GLO3, ADP-ribosylation factor GTPase-activating protein GLO3, Saccharomyces cerevisiae [P38682]

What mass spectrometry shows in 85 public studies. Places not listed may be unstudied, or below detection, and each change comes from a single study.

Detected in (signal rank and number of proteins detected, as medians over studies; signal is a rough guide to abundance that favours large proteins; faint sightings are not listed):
* cultured cells; #740 of 3200 (77 studies, middle half 620 to 1000)
* colonies; #1400 of 2500 (1 study)
* meiotic cells; #1400 of 2600 (1 study)

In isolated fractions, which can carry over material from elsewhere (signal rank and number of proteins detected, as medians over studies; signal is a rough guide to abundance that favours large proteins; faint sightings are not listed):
* cultured cells, crude membranes; #130 of 3500 (1 study)
* cultured cells, carbonate-washed membranes; #320 of 2900 (1 study)
* cultured cells, 78,000 g pellet; #550 of 2800 (1 study)
* cultured cells, ER membranes, Rtn1 immunoisolation; #540 of 2300 (1 study)
* cultured cells, chromatin; #800 of 4000 (1 study)
* cultured cells, ER membranes, Elo3 immunoisolation; #600 of 2100 (1 study)
* cultured cells, insoluble fraction; #880 of 3000 (2 studies, 790 to 970)

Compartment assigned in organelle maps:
* golgi apparatus; yeast cells
* Golgi apparatus; yeast cells

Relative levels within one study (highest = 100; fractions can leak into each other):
* fractions of cultured cells: crude membranes 100, whole 66, carbonate-washed membranes 60, ER membranes, Rtn1 immunoisolation 22
* fractions of cultured cells: 30 kDa filter retentate 100, 50 kDa filter retentate 66, 100 kDa filter retentate 43
* fractions of cultured cells: 78,000 g pellet 100, cytosol 59, 24,000 g pellet 51, 12,000 g pellet 33, down to 3,000 g pellet 26

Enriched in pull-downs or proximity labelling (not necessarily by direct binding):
* streptavidin pull-downs from Saccharomyces cerevisiae cells overexpressing Pex3 under the TEF1 promoter, grown in YPAD with biotin | Pex3-TurboID pull-down vs control without TurboID, both with 100 µM biotin for 3 h | quantified only in Pex3-TurboID (n=3)
* anti-V5 pull-downs of V5-Pdr3 from W303 yeast cells vs anti-V5 pull-downs from W303 yeast cells (no V5 tag control) | V5-Pdr3 pull-down vs untagged control, both under import stress | 2.7-fold (n=2)

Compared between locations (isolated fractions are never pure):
* Saccharomyces cerevisiae cells expressing Elo3 bait grown in SCD complete medium | Elo3-isolated ER membranes vs whole cell lysate | 1.4-fold lower (n=3)

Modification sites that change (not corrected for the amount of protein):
* S166 phosphorylation (P38682): Saccharomyces cerevisiae cells grown in SD medium | 8 days of starvation vs exponential growth, both untreated | quantified only in day 8 untreated (n=3)
* S166 phosphorylation (P38682): Saccharomyces cerevisiae cells grown in SD medium | heat shock vs exponential growth, both untreated | quantified only in heat shock untreated (n=3)
* S216 phosphorylation (P38682): Saccharomyces cerevisiae cells grown in synthetic dextrose complete medium | rapamycin for 1 h vs untreated, in npr1 deletion cells | 1.6-fold lower (n=3)
* S216 phosphorylation (P38682): Saccharomyces cerevisiae cells grown in SD medium | 8 days of starvation vs exponential growth, both untreated | quantified only in day 8 untreated (n=3)
* S216 phosphorylation (P38682): Saccharomyces cerevisiae wild-type cells grown in synthetic dextrose complete medium | nitrogen starvation vs exponential growth, wild type | 4.1-fold lower (n=6)
* S216 phosphorylation (P38682): Saccharomyces cerevisiae BY4741 cells | starvation vs exponential growth | 12-fold higher (n=2)
* S222 phosphorylation (P38682): Saccharomyces cerevisiae cells grown in synthetic dextrose complete medium | rapamycin for 1 h vs untreated, in npr1 deletion cells | 1.5-fold higher (n=3)
* S222 phosphorylation (P38682): Saccharomyces cerevisiae wild-type cells grown in synthetic dextrose complete medium | nitrogen starvation vs exponential growth, wild type | 1.6-fold lower (n=6)
* S282 phosphorylation (P38682): Saccharomyces cerevisiae cells grown in SD medium | 8 days of starvation vs exponential growth, both untreated | 6.3-fold higher (n=3)
* S306 phosphorylation (P38682): Saccharomyces cerevisiae wild-type cells grown in synthetic dextrose complete medium | nitrogen starvation vs exponential growth, wild type | 1.6-fold higher (n=6)
* S306 phosphorylation (P38682): Saccharomyces cerevisiae BY4741 cells | starvation vs exponential growth | 8.3-fold higher (n=2)
* S327 phosphorylation (P38682): Saccharomyces cerevisiae cells grown in synthetic dextrose complete medium | rapamycin for 1 h vs untreated, in npr1 deletion cells | 1.9-fold higher (n=3)
* S389 phosphorylation (P38682): W303 Saccharomyces cerevisiae cells synchronized in G1 with alpha factor and released | nocodazole mitotic arrest (90 min) vs early S-phase (30 min) after release from G1 | 1.4-fold lower (n=3)
* S389 phosphorylation (P38682): Saccharomyces cerevisiae wild-type cells grown in synthetic dextrose complete medium | nitrogen starvation vs exponential growth, wild type | 2-fold lower (n=6)
* S389 phosphorylation (P38682): Saccharomyces cerevisiae BY4741 cells | starvation vs exponential growth | 15-fold higher (n=2)
* S398 phosphorylation (P38682): Saccharomyces cerevisiae BY4741 cells | starvation vs exponential growth | 2.3-fold higher (n=2)
* T340 phosphorylation (P38682): Saccharomyces cerevisiae wild-type cells grown in synthetic dextrose complete medium | nitrogen starvation vs exponential growth, wild type | 2.9-fold lower (n=6)